Proteome of CD177-negative neutrophils from human peripheral blood [1-399 of 2794]

Neutrophils were isolated from the blood of healthy adults by negative magnetic selection and split by magnetic sorting into cells with and without CD177, a GPI-anchored surface glycoprotein carried by only part of the circulating neutrophil pool in most people. This page covers the CD177-negative fraction. The cells were lysed whole and their proteins measured with isobaric TMTpro labelling.

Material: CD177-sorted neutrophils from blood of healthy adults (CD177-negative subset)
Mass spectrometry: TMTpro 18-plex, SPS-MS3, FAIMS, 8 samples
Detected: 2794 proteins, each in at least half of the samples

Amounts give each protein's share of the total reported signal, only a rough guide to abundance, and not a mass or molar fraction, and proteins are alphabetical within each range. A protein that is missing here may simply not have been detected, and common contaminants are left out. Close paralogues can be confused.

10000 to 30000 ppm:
Lactotransferrin (LTF) [P02788]; Myosin-9 (MYH9) [P35579]; Protein S100-A8 (S100A8) [P05109].

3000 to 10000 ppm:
Annexin A1 (ANXA1) [P04083]; Annexin A6 (ANXA6) [P08133]; Bactericidal permeability-increasing protein (BPI) [P17213]; Catalase (CAT) [P04040]; Coronin-1A (CORO1A) [P31146]; Cathepsin G (CTSG) [P08311]; NADPH oxidase 2 (CYBB) [P04839]; Cytoplasmic dynein 1 heavy chain 1 (DYNC1H1) [Q14204]; Dysferlin (DYSF) [O75923]; Alpha-enolase (ENO1) [P06733]; Filamin-A (FLNA) [P21333]; Glyceraldehyde-3-phosphate dehydrogenase (GAPDH) [P04406]; Glucose-6-phosphate isomerase (GPI) [P06744]; Gelsolin (GSN) [P06396]; Histone H4 (H4C1) [P62805]; Ras GTPase-activating-like protein IQGAP1 (IQGAP1) [P46940]; Integrin alpha-M (ITGAM) [P11215]; Integrin beta-2 (ITGB2) [P05107]; Neutrophil gelatinase-associated lipocalin (LCN2) [P80188].
Plastin-2 (LCP1) [P13796]; Lysozyme C (LYZ) [P61626]; Matrix metalloproteinase-9 (MMP9) [P14780]; Myeloid cell nuclear differentiation antigen (MNDA) [P41218]; Myeloperoxidase (MPO) [P05164]; 6-phosphogluconate dehydrogenase, decarboxylating (PGD) [P52209]; Pyruvate kinase PKM (PKM) [P14618]; Peptidyl-prolyl cis-trans isomerase A (PPIA) [P62937]; DNA-dependent protein kinase catalytic subunit (PRKDC) [P78527]; Receptor-type tyrosine-protein phosphatase C (PTPRC) [P08575]; Glycogen phosphorylase, liver form (PYGL) [P06737]; Protein S100-A12 (S100A12) [P80511]; Protein S100-A9 (S100A9) [P06702]; Spectrin alpha chain, non-erythrocytic 1 (SPTAN1) [Q13813]; Spectrin beta chain, non-erythrocytic 1 (SPTBN1) [Q01082]; Nesprin-1 (SYNE1) [Q8NF91]; Transaldolase (TALDO1) [P37837]; Transketolase (TKT) [P29401]; Talin-1 (TLN1) [Q9Y490].
Vinculin (VCL) [P18206]; Vimentin (VIM) [P08670].

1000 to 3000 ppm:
Very long-chain specific acyl-CoA dehydrogenase, mitochondrial (ACADVL) [P49748]; ATP-citrate synthase (ACLY) [P53396]; Long-chain-fatty-acid--CoA ligase 1 (ACSL1) [P33121]; Actin, alpha skeletal muscle (ACTA1) [P68133]; Alpha-actinin-1 (ACTN1) [P12814]; Alpha-actinin-4 (ACTN4) [O43707]; Actin-related protein 2 (ACTR2) [P61160]; Actin-related protein 3 (ACTR3) [P61158]; Alcohol dehydrogenase class-3 (ADH5) [P11766]; Glycogen debranching enzyme (AGL) [P35573]; Type-1 angiotensin II receptor-associated protein (AGTRAP) [Q6RW13]; Allograft inflammatory factor 1 (AIF1) [P55008]; Adenylate kinase 2, mitochondrial (AK2) [P54819]; Fructose-bisphosphate aldolase A (ALDOA) [P04075]; Polyunsaturated fatty acid 5-lipoxygenase (ALOX5) [P09917]; Aminopeptidase N (ANPEP) [P15144].
Annexin A11 (ANXA11) [P50995]; Annexin A3 (ANXA3) [P12429]; Annexin A4 (ANXA4) [P09525]; AP-1 complex subunit gamma-1 (AP1G1) [O43747]; Apoptotic protease-activating factor 1 (APAF1) [O14727]; Acylamino-acid-releasing enzyme (APEH) [P13798]; Adipocyte plasma membrane-associated protein (APMAP) [Q9HDC9]; Rho GDP-dissociation inhibitor 2 (ARHGDIB) [P52566]; Actin-related protein 2/3 complex subunit 2 (ARPC2) [O15144]; Actin-related protein 2/3 complex subunit 4 (ARPC4) [P59998]; Actin-related protein 2/3 complex subunit 5 (ARPC5) [O15511]; Acid ceramidase (ASAH1) [Q13510]; Ubiquitin-like modifier-activating enzyme ATG7 (ATG7) [O95352]; Brain acid soluble protein 1 (BASP1) [P80723]; B-cell receptor-associated protein 31 (BCAP31) [P51572]; Carbonic anhydrase 4 (CA4) [P22748].
Calreticulin (CALR) [P27797]; Cathelicidin antimicrobial peptide (CAMP) [P49913]; Calnexin (CANX) [P27824]; Adenylyl cyclase-associated protein 1 (CAP1) [Q01518]; Macrophage-capping protein (CAPG) [P40121]; Calpain-1 catalytic subunit (CAPN1) [P07384]; F-actin-capping protein subunit beta (CAPZB) [P47756]; T-complex protein 1 subunit eta (CCT7) [Q99832]; T-complex protein 1 subunit theta (CCT8) [P50990]; Cofilin-1 (CFL1) [P23528]; Chitinase-3-like protein 1 (CHI3L1) [P36222]; Chloride intracellular channel protein 1 (CLIC1) [O00299]; Clathrin heavy chain 1 (CLTC) [Q00610]; Calponin-2 (CNN2) [Q99439]; Collagen alpha-2(I) chain (COL1A2) [P08123]; Coatomer subunit alpha (COPA) [P53621].
Coactosin-like protein (COTL1) [Q14019]; Serine/threonine-protein phosphatase CPPED1 (CPPED1) [Q9BRF8]; Citrate synthase, mitochondrial (CS) [O75390]; Lysosomal protective protein (CTSA) [P10619]; Cytoplasmic FMR1-interacting protein 2 (CYFIP2) [Q96F07]; Cytochrome P450 4F3 (CYP4F3) [Q08477]; Aspartate--tRNA ligase, cytoplasmic (DARS1) [P14868]; Neutrophil defensin 1 (DEFA1) [P59665]; Protein diaphanous homolog 1 (DIAPH1) [O60610]; DnaJ homolog subfamily C member 13 (DNAJC13) [O75165]; Dedicator of cytokinesis protein 11 (DOCK11) [Q5JSL3]; Dedicator of cytokinesis protein 2 (DOCK2) [Q92608]; Elongation factor 1-alpha 1 (EEF1A1) [P68104]; Elongation factor 2 (EEF2) [P13639]; EF-hand domain-containing protein D2 (EFHD2) [Q96C19]; EH domain-containing protein 1 (EHD1) [Q9H4M9].
Neutrophil elastase (ELANE) [P08246]; Fermitin family homolog 3 (FERMT3) [Q86UX7]; Protein flightless-1 homolog (FLII) [Q13045]; Glucose-6-phosphate 1-dehydrogenase (G6PD) [P11413]; Grancalcin (GCA) [P28676]; Rab GDP dissociation inhibitor beta (GDI2) [P50395]; Phospholipid hydroperoxide glutathione peroxidase GPX4 (GPX4) [P36969]; Glutathione reductase, mitochondrial (GSR) [P00390]; Glutathione S-transferase P (GSTP1) [P09211]; Glycogenin-1 (GYG1) [P46976]; Hexokinase-3 (HK3) [P52790]; Haptoglobin (HP) [P00738]; Hypoxanthine-guanine phosphoribosyltransferase (HPRT1) [P00492]; Heat shock protein HSP 90-alpha (HSP90AA1) [P07900]; Endoplasmin (HSP90B1) [P14625]; Heat shock 70 kDa protein 1B (HSPA1B) [P0DMV9].
Endoplasmic reticulum chaperone BiP (HSPA5) [P11021]; Heat shock cognate 71 kDa protein (HSPA8) [P11142]; Cation-independent mannose-6-phosphate receptor (IGF2R) [P11717]; Ras GTPase-activating-like protein IQGAP2 (IQGAP2) [Q13576]; L-lactate dehydrogenase A chain (LDHA) [P00338]; L-lactate dehydrogenase B chain (LDHB) [P07195]; Vesicular integral-membrane protein VIP36 (LMAN2) [Q12907]; Lamin-B1 (LMNB1) [P20700]; Leukotriene A-4 hydrolase (LTA4H) [P09960]; Mitogen-activated protein kinase 14 (MAPK14) [Q16539]; Malate dehydrogenase, cytoplasmic (MDH1) [P40925]; Malate dehydrogenase, mitochondrial (MDH2) [P40926]; Maltase-glucoamylase (MGAM) [O43451]; Neprilysin (MME) [P08473]; Moesin (MSN) [P26038]; Unconventional myosin-If (MYO1F) [O00160].
Nicotinamide phosphoribosyltransferase (NAMPT) [P43490]; Neutrophil cytosol factor 1 (NCF1) [P14598]; Neutrophil cytosol factor 2 (NCF2) [P19878]; Neutrophil cytosol factor 4 (NCF4) [Q15080]; Puromycin-sensitive aminopeptidase (NPEPPS) [P55786]; Vesicle-fusing ATPase (NSF) [P46459]; Olfactomedin-4 (OLFM4) [Q6UX06]; Protein disulfide-isomerase (P4HB) [P07237]; Programmed cell death 6-interacting protein (PDCD6IP) [Q8WUM4]; Protein disulfide-isomerase A3 (PDIA3) [P30101]; Profilin-1 (PFN1) [P07737]; Phosphoglycerate mutase 1 (PGAM1) [P18669]; Phosphoglycerate kinase 1 (PGK1) [P00558]; Phosphoglucomutase-1 (PGM1) [P36871]; Phosphopentomutase (PGM2) [Q96G03]; Phospholipase B-like 1 (PLBD1) [Q6P4A8].
Plectin (PLEC) [Q15149]; Purine nucleoside phosphorylase (PNP) [P00491]; Peroxiredoxin-5, mitochondrial (PRDX5) [P30044]; Myeloblastin (PRTN3) [P24158]; Prosaposin (PSAP) [P07602]; Proteasome subunit alpha type-1 (PSMA1) [P25786]; Proteasome subunit alpha type-6 (PSMA6) [P60900]; Tyrosine-protein phosphatase non-receptor type 6 (PTPN6) [P29350]; Ras-related protein Rab-11B (RAB11B) [Q15907]; Ras-related protein Rab-3D (RAB3D) [O95716]; Ras-related protein Rab-7a (RAB7A) [P51149]; Small ribosomal subunit protein eS1 (RPS3A) [P61247]; Protein S100-A4 (S100A4) [P26447]; Protein S100-A6 (S100A6) [P06703]; Alpha-1-antitrypsin (SERPINA1) [P01009]; Leukocyte elastase inhibitor (SERPINB1) [P30740].
Serpin B10 (SERPINB10) [P48595]; Structural maintenance of chromosomes protein 1A (SMC1A) [Q14683]; Serine/threonine-protein kinase 4 (STK4) [Q13043]; Nesprin-2 (SYNE2) [Q8WXH0]; Serotransferrin (TF) [P02787]; DNA topoisomerase 1 (TOP1) [P11387]; Triosephosphate isomerase (TPI1) [P60174]; Ubiquitin-like modifier-activating enzyme 1 (UBA1) [P22314]; Ubiquitin-ribosomal protein eL40 fusion protein (UBA52) [P62987]; UTP--glucose-1-phosphate uridylyltransferase (UGP2) [Q16851]; Transitional endoplasmic reticulum ATPase (VCP) [P55072]; WD repeat-containing protein 1 (WDR1) [O75083]; X-ray repair cross-complementing protein 6 (XRCC6) [P12956].

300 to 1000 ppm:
Alanine--tRNA ligase, cytoplasmic (AARS1) [P49588]; Arf-GAP with coiled-coil, ANK repeat and PH domain-containing protein 2 (ACAP2) [Q15057]; Actin, cytoplasmic 1 (ACTB) [P60709]; Adhesion G protein-coupled receptor E5 (ADGRE5) [P48960]; Adenosylhomocysteinase (AHCY) [P23526]; Acidic leucine-rich nuclear phosphoprotein 32 family member A (ANP32A) [P39687]; Annexin A5 (ANXA5) [P08758]; Annexin A7 (ANXA7) [P20073]; AP-1 complex subunit beta-1 (AP1B1) [Q10567]; AP-2 complex subunit alpha-1 (AP2A1) [O95782]; Amyloid beta A4 precursor protein-binding family B member 1-interacting protein (APBB1IP) [Q7Z5R6]; Apolipoprotein A-I (APOA1) [P02647]; Apolipoprotein B receptor (APOBR) [Q0VD83].
Arginase-1 (ARG1) [P05089]; Rho GTPase-activating protein 4 (ARHGAP4) [P98171]; Rho GTPase-activating protein 45 (ARHGAP45) [Q92619]; Rho GDP-dissociation inhibitor 1 (ARHGDIA) [P52565]; Rho guanine nucleotide exchange factor 1 (ARHGEF1) [Q92888]; Actin-related protein 2/3 complex subunit 1B (ARPC1B) [O15143]; Sarcoplasmic/endoplasmic reticulum calcium ATPase 3 (ATP2A3) [Q93084]; ATP synthase F(1) complex subunit alpha, mitochondrial (ATP5F1A) [P25705]; ATP synthase F(1) complex subunit beta, mitochondrial (ATP5F1B) [P06576]; V-type proton ATPase subunit d 1 (ATP6V0D1) [P61421]; V-type proton ATPase catalytic subunit A (ATP6V1A) [P38606]; V-type proton ATPase subunit C 1 (ATP6V1C1) [P21283]; Bridging integrator 2 (BIN2) [Q9UBW5].
ADP-ribosyl cyclase/cyclic ADP-ribose hydrolase 2 (BST1) [Q10588]; Complement C3 (C3) [P01024]; Multifunctional protein CAD (CAD) [P27708]; Cullin-associated NEDD8-dissociated protein 1 (CAND1) [Q86VP6]; Caspase-8 (CASP8) [Q14790]; Coiled-coil domain-containing protein 88B (CCDC88B) [A6NC98]; T-complex protein 1 subunit beta (CCT2) [P78371]; T-complex protein 1 subunit gamma (CCT3) [P49368]; T-complex protein 1 subunit epsilon (CCT5) [P48643]; T-complex protein 1 subunit zeta (CCT6A) [P40227]; Immunoglobulin superfamily member 2 (CD101) [Q93033]; Leukocyte surface antigen CD47 (CD47) [Q08722]; Complement decay-accelerating factor (CD55) [P08174].
Cytidine deaminase (CDA) [P32320]; Cell adhesion molecule CEACAM8 (CEACAM8) [P31997]; Chitotriosidase-1 (CHIT1) [Q13231]; Coatomer subunit beta (COPB1) [P53618]; Coatomer subunit beta' (COPB2) [P35606]; Coronin-7 (CORO7) [P57737]; Cytochrome c oxidase subunit 5B, mitochondrial (COX5B) [P10606]; Copine-3 (CPNE3) [O75131]; Complement receptor type 1 (CR1) [P17927]; Exportin-2 (CSE1L) [P55060]; Cathepsin D (CTSD) [P07339]; Cathepsin S (CTSS) [P25774]; Dynactin subunit 1 (DCTN1) [Q14203].
DNA damage-binding protein 1 (DDB1) [Q16531]; Dihydrolipoyl dehydrogenase, mitochondrial (DLD) [P09622]; Dynamin-2 (DNM2) [P50570]; Dedicator of cytokinesis protein 8 (DOCK8) [Q8NF50]; Dipeptidyl peptidase 3 (DPP3) [Q9NY33]; Dihydropyrimidine dehydrogenase [NADP(+)] (DPYD) [Q12882]; Dihydropyrimidinase-related protein 2 (DPYSL2) [Q16555]; Desmoplakin (DSP) [P15924]; Elongation factor 1-gamma (EEF1G) [P26641]; Eukaryotic translation initiation factor 3 subunit A (EIF3A) [Q14152]; Eukaryotic translation initiation factor 3 subunit L (EIF3L) [Q9Y262]; Endoplasmic reticulum metallopeptidase 1 (ERMP1) [Q7Z2K6]; ERO1-like protein alpha (ERO1A) [Q96HE7].
Endoplasmic reticulum resident protein 29 (ERP29) [P30040]; S-formylglutathione hydrolase (ESD) [P10768]; Low affinity immunoglobulin gamma Fc region receptor III-A (FCGR3A) [P08637]; Ficolin-1 (FCN1) [O00602]; Farnesyl pyrophosphate synthase (FDPS) [P14324]; Tyrosine-protein kinase Fes/Fps (FES) [P07332]; Tyrosine-protein kinase Fgr (FGR) [P09769]; Formin-like protein 1 (FMNL1) [O95466]; Neutral alpha-glucosidase AB (GANAB) [Q14697]; 1,4-alpha-glucan-branching enzyme (GBE1) [Q04446]; Gamma-glutamyl hydrolase (GGH) [Q92820]; Glycolipid transfer protein (GLTP) [Q9NZD2]; Glia maturation factor gamma (GMFG) [O60234].
GEM-interacting protein (GMIP) [Q9P107]; Guanine nucleotide-binding protein subunit alpha-13 (GNA13) [Q14344]; Guanine nucleotide-binding protein G(i) subunit alpha-2 (GNAI2) [P04899]; Glyoxylate reductase/hydroxypyruvate reductase (GRHPR) [Q9UBQ7]; Glycogen [starch] synthase, muscle (GYS1) [P13807]; Histone H1.5 (H1-5) [P16401]; Histone H2B type 2-E (H2BC21) [Q16778]; Histone H3.1t (H3-4) [Q16695]; Trifunctional enzyme subunit alpha, mitochondrial (HADHA) [P40939]; Trifunctional enzyme subunit beta, mitochondrial (HADHB) [P55084]; Hepatoma-derived growth factor (HDGF) [P51858]; Hexokinase-1 (HK1) [P19367]; Heterogeneous nuclear ribonucleoprotein U (HNRNPU) [Q00839].
Heterogeneous nuclear ribonucleoprotein U-like protein 2 (HNRNPUL2) [Q1KMD3]; Estradiol 17-beta-dehydrogenase 11 (HSD17B11) [Q8NBQ5]; Heat shock 70 kDa protein 4 (HSPA4) [P34932]; 60 kDa heat shock protein, mitochondrial (HSPD1) [P10809]; 10 kDa heat shock protein, mitochondrial (HSPE1) [P61604]; Intercellular adhesion molecule 3 (ICAM3) [P32942]; Isocitrate dehydrogenase [NADP] cytoplasmic (IDH1) [O75874]; Interleukin enhancer-binding factor 3 (ILF3) [Q12906]; Scaffold protein ILK (ILK) [Q13418]; Inosine-5'-monophosphate dehydrogenase 2 (IMPDH2) [P12268]; Phosphatidylinositol 3,4,5-trisphosphate 5-phosphatase 1 (INPP5D) [Q92835]; Integrin alpha-L (ITGAL) [P20701]; Integrin alpha-X (ITGAX) [P20702].
Integrin beta-1 (ITGB1) [P05556]; Voltage-gated potassium channel subunit beta-2 (KCNAB2) [Q13303]; Importin subunit beta-1 (KPNB1) [Q14974]; Leucine-rich alpha-2-glycoprotein (LRG1) [P02750]; Leucine-rich repeat serine/threonine-protein kinase 2 (LRRK2) [Q5S007]; Mitogen-activated protein kinase 1 (MAPK1) [P28482]; Mast cell-expressed membrane protein 1 (MCEMP1) [Q8IX19]; NAD-dependent malic enzyme, mitochondrial (ME2) [P23368]; Neutrophil collagenase (MMP8) [P22894]; Major vault protein (MVP) [Q14764]; Myosin light polypeptide 6 (MYL6) [P60660]; Unconventional myosin-XVIIIa (MYO18A) [Q92614]; Unconventional myosin-Ig (MYO1G) [B0I1T2].
Unconventional myosin-IXb (MYO9B) [Q13459]; Nicotinate phosphoribosyltransferase (NAPRT) [Q6XQN6]; Nck-associated protein 1-like (NCKAP1L) [P55160]; Protein Niban 1 (NIBAN1) [Q9BZQ8]; NLR family CARD domain-containing protein 4 (NLRC4) [Q9NPP4]; Nucleoside diphosphate kinase A (NME1) [P15531]; NPC intracellular cholesterol transporter 2 (NPC2) [P61916]; Nuclear pore complex protein Nup93 (NUP93) [Q8N1F7]; Obg-like ATPase 1 (OLA1) [Q9NTK5]; Alpha-1-acid glycoprotein 1 (ORM1) [P02763]; Proliferation-associated protein 2G4 (PA2G4) [Q9UQ80]; Polyadenylate-binding protein 1 (PABPC1) [P11940]; Protein-arginine deiminase type-2 (PADI2) [Q9Y2J8].
Protein-arginine deiminase type-4 (PADI4) [Q9UM07]; Protein mono-ADP-ribosyltransferase PARP4 (PARP4) [Q9UKK3]; 3-phosphoinositide-dependent protein kinase 1 (PDPK1) [O15530]; Sister chromatid cohesion protein PDS5 homolog B (PDS5B) [Q9NTI5]; ATP-dependent 6-phosphofructokinase, liver type (PFKL) [P17858]; 1-phosphatidylinositol 4,5-bisphosphate phosphodiesterase gamma-2 (PLCG2) [P16885]; Pleckstrin homology domain-containing family O member 2 (PLEKHO2) [Q8TD55]; Plexin-C1 (PLXNC1) [O60486]; Peptidyl-prolyl cis-trans isomerase B (PPIB) [P23284]; Serine/threonine-protein phosphatase 2A 65 kDa regulatory subunit A alpha isoform (PPP2R1A) [P30153]; Serine/threonine-protein phosphatase 2A 56 kDa regulatory subunit alpha isoform (PPP2R5A) [Q15172]; Peroxiredoxin-6 (PRDX6) [P30041]; Phosphatidylinositol 3,4,5-trisphosphate-dependent Rac exchanger 1 protein (PREX1) [Q8TCU6].
cAMP-dependent protein kinase type I-alpha regulatory subunit (PRKAR1A) [P10644]; Protein kinase C beta type (PRKCB) [P05771]; Protein kinase C delta type (PRKCD) [Q05655]; Glucosidase 2 subunit beta (PRKCSH) [P14314]; Pre-mRNA-processing-splicing factor 8 (PRPF8) [Q6P2Q9]; Proteasome subunit alpha type-3 (PSMA3) [P25788]; Proteasome subunit alpha type-4 (PSMA4) [P25789]; Proteasome subunit alpha type-7 (PSMA7) [O14818]; Proteasome subunit beta type-7 (PSMB7) [Q99436]; 26S proteasome regulatory subunit 4 (PSMC1) [P62191]; 26S proteasome regulatory subunit 7 (PSMC2) [P35998]; 26S proteasome non-ATPase regulatory subunit 13 (PSMD13) [Q9UNM6]; 26S proteasome non-ATPase regulatory subunit 2 (PSMD2) [Q13200].
Proteasome activator complex subunit 1 (PSME1) [Q06323]; Proteasome activator complex subunit 2 (PSME2) [Q9UL46]; Receptor-type tyrosine-protein phosphatase eta (PTPRJ) [Q12913]; Ras-related protein Rab-27A (RAB27A) [P51159]; E3 SUMO-protein ligase RanBP2 (RANBP2) [P49792]; Receptor expression-enhancing protein 5 (REEP5) [Q00765]; Proto-oncogene c-Rel (REL) [Q04864]; Regulator of G-protein signaling 14 (RGS14) [O43566]; Transforming protein RhoA (RHOA) [P61586]; Ribonuclease T2 (RNASET2) [O00584]; E3 ubiquitin-protein ligase RNF213 (RNF213) [Q63HN8]; Ribonuclease inhibitor (RNH1) [P13489]; Aminopeptidase B (RNPEP) [Q9H4A4].
RNA-binding protein RO60 (RO60) [P10155]; Ribose-5-phosphate isomerase (RPIA) [P49247]; Small ribosomal subunit protein eS19 (RPS19) [P39019]; Small ribosomal subunit protein uS5 (RPS2) [P15880]; Small ribosomal subunit protein uS3 (RPS3) [P23396]; Small ribosomal subunit protein uS4 (RPS9) [P46781]; Protein S100-A11 (S100A11) [P31949]; Phosphatidylinositol-3-phosphatase SAC1 (SACM1L) [Q9NTJ5]; Serine--tRNA ligase, cytoplasmic (SARS1) [P49591]; Splicing factor, proline- and glutamine-rich (SFPQ) [P23246]; STE20-like serine/threonine-protein kinase (SLK) [Q9H2G2]; Structural maintenance of chromosomes protein 3 (SMC3) [Q9UQE7]; Structural maintenance of chromosomes flexible hinge domain-containing protein 1 (SMCHD1) [A6NHR9].
U5 small nuclear ribonucleoprotein 200 kDa helicase (SNRNP200) [O75643]; Sulfide:quinone oxidoreductase, mitochondrial (SQOR) [Q9Y6N5]; Serrate RNA effector molecule homolog (SRRT) [Q9BXP5]; Serine/arginine-rich splicing factor 1 (SRSF1) [Q07955]; Hsc70-interacting protein (ST13) [P50502]; Signal transducer and activator of transcription 5B (STAT5B) [P51692]; Stress-induced-phosphoprotein 1 (STIP1) [P31948]; Stomatin (STOM) [P27105]; Dolichyl-diphosphooligosaccharide--protein glycosyltransferase subunit STT3A (STT3A) [P46977]; Syntaxin-3 (STX3) [Q13277]; Tyrosine-protein kinase SYK (SYK) [P43405]; Threonine--tRNA ligase 1, cytoplasmic (TARS1) [P26639]; T-complex protein 1 subunit alpha (TCP1) [P17987].
Thymocyte nuclear protein 1 (THYN1) [Q9P016]; Metalloproteinase inhibitor 2 (TIMP2) [P16035]; Tropomodulin-3 (TMOD3) [Q9NYL9]; Torsin-1A (TOR1A) [O14656]; Tripeptidyl-peptidase 2 (TPP2) [P29144]; Tubulin alpha-4A chain (TUBA4A) [P68366]; Elongation factor Tu, mitochondrial (TUFM) [P49411]; Twinfilin-2 (TWF2) [Q6IBS0]; E3 ubiquitin-protein ligase UBR4 (UBR4) [Q5T4S7]; Protein unc-13 homolog D (UNC13D) [Q70J99]; Ubiquitin carboxyl-terminal hydrolase 9X (USP9X) [Q93008]; Valine--tRNA ligase (VARS1) [P26640]; Vasodilator-stimulated phosphoprotein (VASP) [P50552].
Tryptophan--tRNA ligase, cytoplasmic (WARS1) [P23381]; Exportin-1 (XPO1) [O14980]; X-ray repair cross-complementing protein 5 (XRCC5) [P13010]; Tyrosine--tRNA ligase, cytoplasmic (YARS1) [P54577]; 14-3-3 protein epsilon (YWHAE) [P62258]; 14-3-3 protein eta (YWHAH) [Q04917]; 14-3-3 protein zeta/delta (YWHAZ) [P63104].

Granule cargo from several granule classes sits near the top, including lactotransferrin, myeloperoxidase, neutrophil gelatinase-associated lipocalin, MMP-9, cathepsin G and BPI, alongside the calprotectin subunits S100A8 and S100A9. Enzymes of the pentose phosphate pathway (transketolase, transaldolase, 6-phosphogluconate dehydrogenase, glucose-6-phosphate dehydrogenase) rank high, consistent with the NADPH demand of the phagocyte NADPH oxidase, whose catalytic subunit CYBB is also abundant. Values are each protein's share of the summed intensity, not absolute amounts.